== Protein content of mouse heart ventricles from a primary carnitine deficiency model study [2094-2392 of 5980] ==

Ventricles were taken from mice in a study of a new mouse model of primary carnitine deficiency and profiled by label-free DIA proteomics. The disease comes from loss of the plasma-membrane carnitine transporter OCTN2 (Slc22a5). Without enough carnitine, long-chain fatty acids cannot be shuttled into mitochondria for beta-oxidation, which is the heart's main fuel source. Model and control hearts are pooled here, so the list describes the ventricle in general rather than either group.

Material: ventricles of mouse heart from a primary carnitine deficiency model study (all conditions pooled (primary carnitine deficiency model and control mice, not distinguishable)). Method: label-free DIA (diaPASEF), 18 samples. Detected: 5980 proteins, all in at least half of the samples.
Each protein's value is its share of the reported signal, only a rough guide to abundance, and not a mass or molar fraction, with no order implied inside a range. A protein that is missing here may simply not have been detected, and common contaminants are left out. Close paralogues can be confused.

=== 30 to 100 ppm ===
gene	protein_name
1600014C10Rik	RIKEN cDNA 1600014C10 gene
4931408C20Rik	RIKEN cDNA 4931408C20 gene
Abcf3	ATP-binding cassette sub-family F member 3
Abhd10	Palmitoyl-protein thioesterase ABHD10, mitochondrial
Ablim2	Actin-binding LIM protein 2
Acly	ATP-citrate synthase
Acot1	Acyl-coenzyme A thioesterase 1
Acss2	Acetyl-coenzyme A synthetase, cytoplasmic
Actl6a	Actin-like protein 6A
Add3	Gamma-adducin
Adrm1	Proteasomal ubiquitin receptor ADRM1
Afg2a	ATPase family gene 2 protein homolog A
Aldob	Fructose-bisphosphate aldolase B
Ank3	Ankyrin-3
Ankh	Mineralization regulator ANKH
Anp32b	Acidic leucine-rich nuclear phosphoprotein 32 family member B
Ap1m1	AP-1 complex subunit mu-1
Ap3b1	AP-3 complex subunit beta-1
Arhgap1	Rho GTPase-activating protein 1
Arhgef7	Rho guanine nucleotide exchange factor 7
Arl2	ADP-ribosylation factor-like protein 2
Armt1	Damage-control phosphatase ARMT1
Arpin	Arpin
Arpp19	cAMP-regulated phosphoprotein 19
Art1	GPI-linked NAD(P)(+)--arginine ADP-ribosyltransferase 1
Atl2	Atlastin-2
Atp2b1	Plasma membrane calcium-transporting ATPase 1
Atp6v1e1	V-type proton ATPase subunit E 1
Atp6v1g1	V-type proton ATPase subunit G 1
Atxn2	Ataxin-2
Bcap29	B-cell receptor-associated protein 29
Bst2	Bone marrow stromal antigen 2
Camk2a	Calcium/calmodulin-dependent protein kinase type II subunit alpha
Cap1	Adenylyl cyclase-associated protein 1
Carnmt1	Carnosine N-methyltransferase
Cdnf	Cerebral dopamine neurotrophic factor
Cept1	Choline/ethanolaminephosphotransferase 1
Chd4	Chromodomain-helicase-DNA-binding protein 4
Chmp2a	Charged multivesicular body protein 2a
Ciapin1	Anamorsin
Ckap4	Cytoskeleton-associated protein 4
Clic5	Chloride intracellular channel protein 5
Clint1	Clathrin interactor 1
Clip2	CAP-Gly domain-containing linker protein 2
Clptm1	Putative lipid scramblase CLPTM1
Col18a1	Collagen alpha-1(XVIII) chain
Copz1	Coatomer subunit zeta-1
Coro1c	Coronin-1C
Cpn2	Carboxypeptidase N subunit 2
Csnk1a1	Casein kinase I isoform alpha
Cspg4	Chondroitin sulfate proteoglycan 4
Ctps1	CTP synthase 1
Cutc	Copper homeostasis protein cutC homolog
Cyp20a1	Cytochrome P450 20A1
Dcaf7	DDB1- and CUL4-associated factor 7
Dcun1d2	DCN1-like protein 2
Ddrgk1	DDRGK domain-containing protein 1
Ddx17	Probable ATP-dependent RNA helicase DDX17
Dhrs7b	Dehydrogenase/reductase SDR family member 7B
Dmpk	Myotonin-protein kinase
Dnajc28	DnaJ homolog subfamily C member 28
Dnajc8	DnaJ homolog subfamily C member 8
Dst	Dystonin
Dtymk	Thymidylate kinase
Edf1	Endothelial differentiation-related factor 1
Egln1	Egl nine homolog 1
Eif3d	Eukaryotic translation initiation factor 3 subunit D
Eif3g	Eukaryotic translation initiation factor 3 subunit G
Eif3j1/Eif3j2	Eukaryotic translation initiation factor 3 subunit J-A
Eif5	Eukaryotic translation initiation factor 5
Emc2	ER membrane protein complex subunit 2
Emc3	ER membrane protein complex subunit 3
Emc4	ER membrane protein complex subunit 4
Emc7	Endoplasmic reticulum membrane protein complex subunit 7
Emc8	ER membrane protein complex subunit 8
Ensa	Alpha-endosulfine
Epb41l2	Band 4.1-like protein 2
Eps15l1	Epidermal growth factor receptor substrate 15-like 1
Eri3	ERI1 exoribonuclease 3
Erlin2	Erlin-2
Erp29	Endoplasmic reticulum resident protein 29
Erp44	Endoplasmic reticulum resident protein 44
Esam	Endothelial cell-selective adhesion molecule
Esyt1	Extended synaptotagmin-1
Exosc10	Exosome complex component 10
Faf1	FAS-associated factor 1
Fars2	Phenylalanine--tRNA ligase, mitochondrial
Fasn	Fatty acid synthase
Fbln1	Fibulin-1
Fbxo40	F-box only protein 40
Fhl3	Four and a half LIM domains protein 3
Fhod3	FH1/FH2 domain-containing protein 3
Fmc1	Protein FMC1 homolog
Frmd5	FERM domain-containing protein 5
Fxr2	RNA-binding protein FXR2
Fyco1	FYVE and coiled-coil domain-containing protein 1
Gabarap	Gamma-aminobutyric acid receptor-associated protein
Galt	Galactose-1-phosphate uridylyltransferase
Gfus	GDP-L-fucose synthase
Glg1	Golgi apparatus protein 1
Gnpda1	Glucosamine-6-phosphate deaminase 1
Gorasp2	Golgi reassembly-stacking protein 2
Gpam	Glycerol-3-phosphate acyltransferase 1, mitochondrial
Gphn	Gephyrin
Gpsm1	G-protein-signaling modulator 1
Gsk3b	Glycogen synthase kinase-3 beta
Gstt3	Glutathione S-transferase theta-3
H2-K1	H-2 class I histocompatibility antigen, K-B alpha chain
Hdac1	Histone deacetylase 1
Hint3	Adenosine 5'-monophosphoramidase HINT3
Hmgb3	High mobility group protein B3
Hmox2	Heme oxygenase 2
Hnrnpll	Heterogeneous nuclear ribonucleoprotein L-like
Iah1	Isoamyl acetate-hydrolyzing esterase 1 homolog
Ier3ip1	Immediate early response 3-interacting protein 1
Igha	Immunoglobulin heavy constant alpha
Igkv3-5	Immunoglobulin kappa chain variable 3-5
Igkv4-58	Immunoglobulin kappa variable 4-58
Impdh2	Inosine-5'-monophosphate dehydrogenase 2
Inhca	Inhibitor of carbonic anhydrase
Insr	Insulin receptor
Iqgap1	Ras GTPase-activating-like protein IQGAP1
Klhl40	Kelch-like protein 40
Lgals9	Galectin-9
Lgalsl	Galectin-related protein
Lims2	LIM and senescent cell antigen-like-containing domain protein 2
Lmf1	Lipase maturation factor 1
Lpcat3	Lysophospholipid acyltransferase 5
Lpp	Lipoma-preferred partner homolog
Lrg1	Leucine-rich HEV glycoprotein
Lrrc10	Leucine-rich repeat-containing protein 10
Lsm6	U6 snRNA-associated Sm-like protein LSm6
Lsmem1	Leucine-rich single-pass membrane protein 1
Lsmem2	Leucine-rich single-pass membrane protein 2
Ly6c1	Lymphocyte antigen 6C1
Lyrm9	LYR motif-containing protein 9
Map2k1	Dual specificity mitogen-activated protein kinase kinase 1
Map2k6	Dual specificity mitogen-activated protein kinase kinase 6
Map7d1	MAP7 domain-containing protein 1
Mapk12	Mitogen-activated protein kinase 12
Mapk3	Mitogen-activated protein kinase 3
Marcks	Myristoylated alanine-rich C-kinase substrate
Mettl26	Methyltransferase-like 26
Mettl7a1	Methyltransferase-like 7A1
Mff	Mitochondrial fission factor
Mgst1	Microsomal glutathione S-transferase 1
Mief2	Mitochondrial dynamics protein MID49
Miga2	Mitoguardin 2
Mmrn2	Multimerin-2
Mrpl35	Large ribosomal subunit protein bL35m
Mrpl55	Large ribosomal subunit protein mL55
Mrps24	Small ribosomal subunit protein uS3m
Mrps31	Small ribosomal subunit protein mS31
Mrps7	Small ribosomal subunit protein uS7m
Mycbp	c-Myc-binding protein
Mylk3	Myosin light chain kinase 3
Naa15	N-alpha-acetyltransferase 15, NatA auxiliary subunit
Naa25	N-alpha-acetyltransferase 25, NatB auxiliary subunit
Naprt	Nicotinate phosphoribosyltransferase
Ncstn	Nicastrin
Ndufaf5	Arginine-hydroxylase NDUFAF5, mitochondrial
Nedd8	Ubiquitin-like protein NEDD8
Nek7	Serine/threonine-protein kinase Nek7
Nt5c2	Cytosolic purine 5'-nucleotidase
Nudt19	Acyl-coenzyme A diphosphatase NUDT19
Nudt5	ADP-sugar pyrophosphatase
Ogt	UDP-N-acetylglucosamine--peptide N-acetylglucosaminyltransferase 110 kDa subunit
Pacs1	Phosphofurin acidic cluster sorting protein 1
Palm	Paralemmin-1
Pbxip1	Pre-B-cell leukemia transcription factor-interacting protein 1
Pdf	Peptide deformylase, mitochondrial
Pdp2	[Pyruvate dehydrogenase [acetyl-transferring]]-phosphatase 2, mitochondrial
Pfdn6	Prefoldin subunit 6
Pgrmc1	Membrane-associated progesterone receptor component 1
Phkb	Phosphorylase b kinase regulatory subunit beta
Phyh	Phytanoyl-CoA dioxygenase, peroxisomal
Pon3	Serum paraoxonase/lactonase 3
Ppp1r12a	Protein phosphatase 1 regulatory subunit 12A
Ppp1r13l	RelA-associated inhibitor
Ppp1r2	Protein phosphatase inhibitor 2
Ppp3r1	Calcineurin subunit B type 1
Preb	Guanine nucleotide-exchange factor SEC12
Prkacb	cAMP-dependent protein kinase catalytic subunit beta
Prkcsh	Glucosidase 2 subunit beta
Prmt1	Protein arginine N-methyltransferase 1
Prodh	Proline dehydrogenase 1, mitochondrial
Prorsd1	Prolyl-tRNA synthetase associated domain-containing protein 1
Prph	Peripherin
Prps1	Ribose-phosphate pyrophosphokinase 1
Prune1	Exopolyphosphatase PRUNE1
Psmf1	Proteasome inhibitor PI31 subunit
Ptgr1	Prostaglandin reductase 1
Pvr	Poliovirus receptor
Pycard	Apoptosis-associated speck-like protein containing a CARD
Q5EBG8	Uncharacterized protein C1orf50 homolog
Rab5c	Ras-related protein Rab-5C
Rab8a	Ras-related protein Rab-8A
Raly	RNA-binding protein Raly
Rbbp7	Histone-binding protein RBBP7
Rer1	Protein RER1
Rfk	Riboflavin kinase
Rhob	Rho-related GTP-binding protein RhoB
Rida	2-iminobutanoate/2-iminopropanoate deaminase
Rigi	Antiviral innate immune response receptor RIG-I
Rnf7	RING-box protein 2
Rnps1	RNA-binding protein with serine-rich domain 1
Rock2	Rho-associated protein kinase 2
Rraga	Ras-related GTP-binding protein A
Samhd1	Deoxynucleoside triphosphate triphosphohydrolase SAMHD1
Scrn2	Secernin-2
Sdcbp	Syntenin-1
Sdf4	45 kDa calcium-binding protein
Sdhaf2	Succinate dehydrogenase assembly factor 2, mitochondrial
Sdhaf4	Succinate dehydrogenase assembly factor 4, mitochondrial
Sec23a	Protein transport protein Sec23A
Sec23ip	SEC23-interacting protein
Sec24c	Sec24-related gene family, member C (S. cerevisiae)
Selenot	Thioredoxin reductase-like selenoprotein T
Septin4	Septin-4
Septin9	Septin-9
Serpinb9	Leukocyte elastase inhibitor
Sfxn3	Sideroflexin-3
Sirt3	NAD-dependent protein deacetylase sirtuin-3
Slc20a2	Sodium-dependent phosphate transporter 2
Slc25a1	Tricarboxylate transport protein, mitochondrial
Slc25a10	Mitochondrial dicarboxylate carrier
Slc25a34	Solute carrier family 25 member 34
Slc25a35	Solute carrier family 25 member 35
Slc25a51	Mitochondrial nicotinamide adenine dinucleotide transporter SLC25A51
Slk	STE20-like serine/threonine-protein kinase
Smap	Small acidic protein
Smpd2	Sphingomyelin phosphodiesterase 2
Smtn	Smoothelin
Snca	Alpha-synuclein
Sncg	Gamma-synuclein
Snrnp200	U5 small nuclear ribonucleoprotein 200 kDa helicase
Snrnp70	U1 small nuclear ribonucleoprotein 70 kDa
Snrpa1	U2 small nuclear ribonucleoprotein A'
Snrpe	Small nuclear ribonucleoprotein E
Sntb2	Beta-2-syntrophin
Snx12	Sorting nexin-12
Snx6	Sorting nexin-6
Spart	Spartin
Spcs1	Signal peptidase complex subunit 1
Srp54	Signal recognition particle subunit SRP54
Srpra	Signal recognition particle receptor subunit alpha
Stk24	Serine/threonine-protein kinase 24
Strn	Striatin
Stt3a	Dolichyl-diphosphooligosaccharide--protein glycosyltransferase subunit STT3A
Stub1	E3 ubiquitin-protein ligase CHIP
Stx12	Syntaxin-12
Stx4	Syntaxin-4
Surf1	Surfeit locus protein 1
Sync	Syncoilin
Tars1	Threonine--tRNA ligase 1, cytoplasmic
Thrap3	Thyroid hormone receptor-associated protein 3
Thtpa	Thiamine-triphosphatase
Thy1	Thy-1 membrane glycoprotein
Tigar	Fructose-2,6-bisphosphatase TIGAR
Tm9sf2	Transmembrane 9 superfamily member 2
Tm9sf3	Transmembrane 9 superfamily member 3
Tma7	Translation machinery-associated protein 7
Tmco1	Calcium load-activated calcium channel
Tmed5	Transmembrane emp24 domain-containing protein 5
Tmod4	Tropomodulin-4
Tnxb	Tenascin XB
Tppp	Tubulin polymerization-promoting protein
Tra2b	Transformer-2 protein homolog beta
Trak1	Trafficking kinesin-binding protein 1
Trim28	Transcription intermediary factor 1-beta
Trim7	E3 ubiquitin-protein ligase TRIM7
Trnt1	CCA tRNA nucleotidyltransferase 1, mitochondrial
Trrap	Transformation/transcription domain-associated protein
Tsn	Translin
Tspo	Translocator protein
Ttc19	Tetratricopeptide repeat protein 19, mitochondrial
Ube2i	SUMO-conjugating enzyme UBC9
Ubfd1	Ubiquitin domain-containing protein UBFD1
Ubl4a	Ubiquitin-like protein 4A
Ubr4	E3 ubiquitin-protein ligase UBR4
Uchl1	Ubiquitin carboxyl-terminal hydrolase isozyme L1
Ufc1	Ubiquitin-fold modifier-conjugating enzyme 1
Unc79	Protein unc-79 homolog
Uqcc3	Ubiquinol-cytochrome-c reductase complex assembly factor 3
Uqcc6	Ubiquinol-cytochrome c reductase complex assembly factor 6
Usp15	Ubiquitin carboxyl-terminal hydrolase 15
Vamp5	Vesicle-associated membrane protein 5
Vasp	Vasodilator-stimulated phosphoprotein
Vbp1	Prefoldin subunit 3
Vldlr	Very low-density lipoprotein receptor
Vps13c	Intermembrane lipid transfer protein VPS13C
Vps13d	Vacuolar protein sorting 13D
Vps26b	Vacuolar protein sorting-associated protein 26B
Vps36	Vacuolar protein-sorting-associated protein 36
Vti1b	Vesicle transport through interaction with t-SNAREs homolog 1B
Xpnpep3	Xaa-Pro aminopeptidase 3
Xylt1	Xylosyltransferase 1
Ykt6	Synaptobrevin homolog YKT6
Znf207	BUB3-interacting and GLEBS motif-containing protein ZNF207